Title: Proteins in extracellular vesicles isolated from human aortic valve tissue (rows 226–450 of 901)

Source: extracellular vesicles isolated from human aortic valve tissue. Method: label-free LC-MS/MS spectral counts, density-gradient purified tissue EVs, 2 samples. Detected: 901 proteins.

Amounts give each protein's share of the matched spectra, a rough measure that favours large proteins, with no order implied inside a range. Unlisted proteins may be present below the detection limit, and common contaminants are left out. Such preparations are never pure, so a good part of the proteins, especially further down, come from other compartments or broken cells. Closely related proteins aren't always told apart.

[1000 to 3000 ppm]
- IGHA1, Immunoglobulin heavy constant alpha 1 [P01876]

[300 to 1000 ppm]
- ACTR3, Actin-related protein 3 [P61158]
- ADD3, Gamma-adducin [Q9UEY8]
- ADH1B, All-trans-retinol dehydrogenase [NAD(+)] ADH1B [P00325]
- AHNAK2, Protein AHNAK2 [Q8IVF2]
- AK1, Adenylate kinase isoenzyme 1 [P00568]
- AKR1A1, Aldo-keto reductase family 1 member A1 [P14550]
- ALDH1A1, Aldehyde dehydrogenase 1A1 [P00352]
- ALDH2, Aldehyde dehydrogenase, mitochondrial [P05091]
- ALDH3A2, Aldehyde dehydrogenase family 3 member A2 [P51648]
- ALDOB, Fructose-bisphosphate aldolase B [P05062]
- ALDOC, Fructose-bisphosphate aldolase C [P09972]
- AMBP, Protein AMBP [P02760]
- AQP1, Aquaporin-1 [P29972]
- ARF6, ADP-ribosylation factor 6 [P62330]
- ARHGDIA, Rho GDP-dissociation inhibitor 1 [P52565]
- ARPC2, Actin-related protein 2/3 complex subunit 2 [O15144]
- ASPN, Asporin [Q9BXN1]
- ATP1B3, Sodium/potassium-transporting ATPase subunit beta-3 [P54709]
- ATP6V0A1, V-type proton ATPase 116 kDa subunit a 1 [Q93050]
- ATP6V0D1, V-type proton ATPase subunit d 1 [P61421]
- ATP6V1B2, V-type proton ATPase subunit B, brain isoform [P21281]
- B2M, Beta-2-microglobulin [P61769]
- BGN, Biglycan [P21810]
- BHMT, Betaine--homocysteine S-methyltransferase 1 [Q93088]
- BSG, Basigin [P35613]
- C8B, Complement component C8 beta chain [P07358]
- CA1, Carbonic anhydrase 1 [P00915]
- CACNA2D2, Voltage-dependent calcium channel subunit alpha-2/delta-2 [Q9NY47]
- CALD1, Caldesmon [Q05682]
- CAMK2D, Calcium/calmodulin-dependent protein kinase type II subunit delta [Q13557]
- CAP1, Adenylyl cyclase-associated protein 1 [Q01518]
- CAPG, Macrophage-capping protein [P40121]
- CAPN1, Calpain-1 catalytic subunit [P07384]
- CAPN2, Calpain-2 catalytic subunit [P17655]
- CAPZA1, F-actin-capping protein subunit alpha-1 [P52907]
- CAPZA2, F-actin-capping protein subunit alpha-2 [P47755]
- CAPZB, F-actin-capping protein subunit beta [P47756]
- CASK, Peripheral plasma membrane protein CASK [O14936]
- CAT, Catalase [P04040]
- CBR1, Carbonyl reductase [NADPH] 1 [P16152]
- CCT5, T-complex protein 1 subunit epsilon [P48643]
- CCT6A, T-complex protein 1 subunit zeta [P40227]
- CCT7, T-complex protein 1 subunit eta [Q99832]
- CCT8, T-complex protein 1 subunit theta [P50990]
- CD14, Monocyte differentiation antigen CD14 [P08571]
- CD209, CD209 antigen [Q9NNX6]
- CD276, CD276 antigen [Q5ZPR3]
- CD9, CD9 antigen [P21926]
- CDC42, Cell division control protein 42 homolog [P60953]
- CDH2, Cadherin-2 [P19022]
- CFB, Complement factor B [P00751]
- CHMP4B, Charged multivesicular body protein 4b [Q9H444]
- CHST14, Carbohydrate sulfotransferase 14 [Q8NCH0]
- CLIC1, Chloride intracellular channel protein 1 [O00299]
- CLIC4, Chloride intracellular channel protein 4 [Q9Y696]
- CNDP2, Cytosolic non-specific dipeptidase [Q96KP4]
- COL6A6, Collagen alpha-6(VI) chain [A6NMZ7]
- CPNE1, Copine-1 [Q99829]
- CPNE3, Copine-3 [O75131]
- CRYAB, Alpha-crystallin B chain [P02511]
- CTNNA1, Catenin alpha-1 [P35221]
- CTNNB1, Catenin beta-1 [P35222]
- CTSD, Cathepsin D [P07339]
- CYFIP1, Cytoplasmic FMR1-interacting protein 1 [Q7L576]
- CYRIB, CYFIP-related Rac1 interactor B [Q9NUQ9]
- DCTN2, Dynactin subunit 2 [Q13561]
- ECE1, Endothelin-converting enzyme 1 [P42892]
- EEA1, Early endosome antigen 1 [Q15075]
- EEF2, Elongation factor 2 [P13639]
- EHD1, EH domain-containing protein 1 [Q9H4M9]
- EIF4A1, Eukaryotic initiation factor 4A-I [P60842]
- ENDOD1, Endonuclease domain-containing 1 protein [O94919]
- ENG, Endoglin [P17813]
- ENO2, Gamma-enolase [P09104]
- ENTPD1, Ectonucleoside triphosphate diphosphohydrolase 1 [P49961]
- EPB42, Protein 4.2 [P16452]
- ERLIN2, Erlin-2 [O94905]
- ESD, S-formylglutathione hydrolase [P10768]
- ESYT1, Extended synaptotagmin-1 [Q9BSJ8]
- F11R, Junctional adhesion molecule A [Q9Y624]
- F2, Prothrombin [P00734]
- FAM3C, Protein FAM3C [Q92520]
- FAP, Prolyl endopeptidase FAP [Q12884]
- FBLN1, Fibulin-1 [P23142]
- FBN1, Fibrillin-1 [P35555]
- FCGRT, IgG receptor FcRn large subunit p51 [P55899]
- FERMT2, Fermitin family homolog 2 [Q96AC1]
- GAP43, Neuromodulin [P17677]
- GDI1, Rab GDP dissociation inhibitor alpha [P31150]
- GLIPR2, Golgi-associated plant pathogenesis-related protein 1 [Q9H4G4]
- GLUD1, Glutamate dehydrogenase 1, mitochondrial [P00367]
- GNA11, Guanine nucleotide-binding protein subunit alpha-11 [P29992]
- GNG12, Guanine nucleotide-binding protein G(I)/G(S)/G(O) subunit gamma-12 [Q9UBI6]
- GOLGA7, Golgin subfamily A member 7 [Q7Z5G4]
- GOLIM4, Golgi integral membrane protein 4 [O00461]
- H2BC5, Histone H2B type 1-D [P58876]
- HBD, Hemoglobin subunit delta [P02042]
- HEBP2, Heme-binding protein 2 [Q9Y5Z4]
- HLA-B, HLA class I histocompatibility antigen, B alpha chain [P01889]
- HSPA4, Heat shock 70 kDa protein 4 [P34932]
- HSPA9, Stress-70 protein, mitochondrial [P38646]
- HSPD1, 60 kDa heat shock protein, mitochondrial [P10809]
- HTRA1, Serine protease HTRA1 [Q92743]
- ICAM1, Intercellular adhesion molecule 1 [P05362]
- IDH1, Isocitrate dehydrogenase [NADP] cytoplasmic [O75874]
- ILK, Scaffold protein ILK [Q13418]
- ITGA7, Integrin alpha-7 [Q13683]
- KCTD12, BTB/POZ domain-containing protein KCTD12 [Q96CX2]
- KPNB1, Importin subunit beta-1 [Q14974]
- LAMA5, Laminin subunit alpha-5 [O15230]
- LAMC1, Laminin subunit gamma-1 [P11047]
- LAMP1, Lysosome-associated membrane glycoprotein 1 [P11279]
- LAMP2, Lysosome-associated membrane glycoprotein 2 [P13473]
- LAP3, Cytosol aminopeptidase [P28838]
- LASP1, LIM and SH3 domain protein 1 [Q14847]
- LBP, Lipopolysaccharide-binding protein [P18428]
- LCP1, Plastin-2 [P13796]
- LGALS3BP, Galectin-3-binding protein [Q08380]
- LMAN2, Vesicular integral-membrane protein VIP36 [Q12907]
- LTA4H, Leukotriene A-4 hydrolase [P09960]
- LUM, Lumican [P51884]
- LYZ, Lysozyme C [P61626]
- MAOB, Amine oxidase [flavin-containing] B [P27338]
- MAPK3, Mitogen-activated protein kinase 3 [P27361]
- MARCKSL1, MARCKS-related protein [P49006]
- MDH1, Malate dehydrogenase, cytoplasmic [P40925]
- MELTF, Melanotransferrin [P08582]
- MGP, Matrix Gla protein [P08493]
- MMP14, Matrix metalloproteinase-14 [P50281]
- MT-CO2, Cytochrome c oxidase subunit 2 [P00403]
- MTHFD1, C-1-tetrahydrofolate synthase, cytoplasmic [P11586]
- MYH11, Myosin-11 [P35749]
- NAPA, Alpha-soluble NSF attachment protein [P54920]
- NPEPPS, Puromycin-sensitive aminopeptidase [P55786]
- NRAS, GTPase NRas [P01111]
- NUCB1, Nucleobindin-1 [Q02818]
- NUCB2, Nucleobindin-2 [P80303]
- ORM1, Alpha-1-acid glycoprotein 1 [P02763]
- PARK7, Parkinson disease protein 7 [Q99497]
- PARVA, Alpha-parvin [Q9NVD7]
- PC, Pyruvate carboxylase, mitochondrial [P11498]
- PCYOX1, Prenylcysteine oxidase 1 [Q9UHG3]
- PDIA6, Protein disulfide-isomerase A6 [Q15084]
- PEBP1, Phosphatidylethanolamine-binding protein 1 [P30086]
- PEF1, Peflin [Q9UBV8]
- PGM1, Phosphoglucomutase-1 [P36871]
- PLCD1, 1-phosphatidylinositol 4,5-bisphosphate phosphodiesterase delta-1 [P51178]
- PLTP, Phospholipid transfer protein [P55058]
- PON1, Serum paraoxonase/arylesterase 1 [P27169]
- PPIB, Peptidyl-prolyl cis-trans isomerase B [P23284]
- PPP2R1A, Serine/threonine-protein phosphatase 2A 65 kDa regulatory subunit A alpha isoform [P30153]
- PRDX2, Peroxiredoxin-2 [P32119]
- PRDX4, Peroxiredoxin-4 [Q13162]
- PRDX6, Peroxiredoxin-6 [P30041]
- PRELP, Prolargin [P51888]
- PRG4, Proteoglycan 4 [Q92954]
- PRKCA, Protein kinase C alpha type [P17252]
- PRKCSH, Glucosidase 2 subunit beta [P14314]
- PSME1, Proteasome activator complex subunit 1 [Q06323]
- PTPRJ, Receptor-type tyrosine-protein phosphatase eta [Q12913]
- PYGB, Glycogen phosphorylase, brain form [P11216]
- RAB14, Ras-related protein Rab-14 [P61106]
- RAB23, Ras-related protein Rab-23 [Q9ULC3]
- RAB2A, Ras-related protein Rab-2A [P61019]
- RAB35, Ras-related protein Rab-35 [Q15286]
- RAB5A, Ras-related protein Rab-5A [P20339]
- RAB5B, Ras-related protein Rab-5B [P61020]
- RAB6A, Ras-related protein Rab-6A [P20340]
- RALB, Ras-related protein Ral-B [P11234]
- RAP1A, Ras-related protein Rap-1A [P62834]
- RAP2B, Ras-related protein Rap-2b [P61225]
- RCN1, Reticulocalbin-1 [Q15293]
- RHOA, Transforming protein RhoA [P61586]
- RHOG, Rho-related GTP-binding protein RhoG [P84095]
- RP2, Protein XRP2 [O75695]
- RPLP0, Large ribosomal subunit protein uL10 [P05388]
- RPN2, Dolichyl-diphosphooligosaccharide--protein glycosyltransferase subunit 2 [P04844]
- RTN4, Reticulon-4 [Q9NQC3]
- S100A4, Protein S100-A4 [P26447]
- S100A8, Protein S100-A8 [P05109]
- SAA4, Serum amyloid A-4 protein [P35542]
- SCARB2, Lysosome membrane protein 2 [Q14108]
- SDCBP, Syntenin-1 [O00560]
- SEPTIN11, Septin-11 [Q9NVA2]
- SEPTIN2, Septin-2 [Q15019]
- SERPINB6, Serpin B6 [P35237]
- SERPINC1, Antithrombin-III [P01008]
- SERPINF1, Pigment epithelium-derived factor [P36955]
- SERPING1, Plasma protease C1 inhibitor [P05155]
- SFXN3, Sideroflexin-3 [Q9BWM7]
- SGCD, Delta-sarcoglycan [Q92629]
- SH3BGRL, Adapter SH3BGRL [O75368]
- SIRPA, Tyrosine-protein phosphatase non-receptor type substrate 1 [P78324]
- SLC1A5, Neutral amino acid transporter B(0) [Q15758]
- SNAP23, Synaptosomal-associated protein 23 [O00161]
- SOD1, Superoxide dismutase [Cu-Zn] [P00441]
- SRI, Sorcin [P30626]
- STAB1, Stabilin-1 [Q9NY15]
- STEAP4, Metalloreductase STEAP4 [Q687X5]
- STX4, Syntaxin-4 [Q12846]
- STXBP1, Syntaxin-binding protein 1 [P61764]
- STXBP3, Syntaxin-binding protein 3 [O00186]
- SUSD2, Sushi domain-containing protein 2 [Q9UGT4]
- TAGLN2, Transgelin-2 [P37802]
- TCP1, T-complex protein 1 subunit alpha [P17987]
- TGOLN2, Trans-Golgi network integral membrane protein 2 [O43493]
- TIMP3, Metalloproteinase inhibitor 3 [P35625]
- TMED2, Transmembrane emp24 domain-containing protein 2 [Q15363]
- TMED9, Transmembrane emp24 domain-containing protein 9 [Q9BVK6]
- TMEM43, Transmembrane protein 43 [Q9BTV4]
- TPM2, Tropomyosin beta chain [P07951]
- TTR, Transthyretin [P02766]
- TUBB4B, Tubulin beta-4B chain [P68371]
- UGDH, UDP-glucose 6-dehydrogenase [O60701]
- UGGT1, UDP-glucose:glycoprotein glucosyltransferase 1 [Q9NYU2]
- UGP2, UTP--glucose-1-phosphate uridylyltransferase [Q16851]
- VAMP2, Vesicle-associated membrane protein 2 [P63027]
- VCAN, Versican core protein [P13611]
- VDAC1, Non-selective voltage-gated ion channel VDAC1 [P21796]
- VPS35, Vacuolar protein sorting-associated protein 35 [Q96QK1]
- WDR1, WD repeat-containing protein 1 [O75083]
- XPNPEP2, Xaa-Pro aminopeptidase 2 [O43895]
- YWHAG, 14-3-3 protein gamma [P61981]
- YWHAQ, 14-3-3 protein theta [P27348]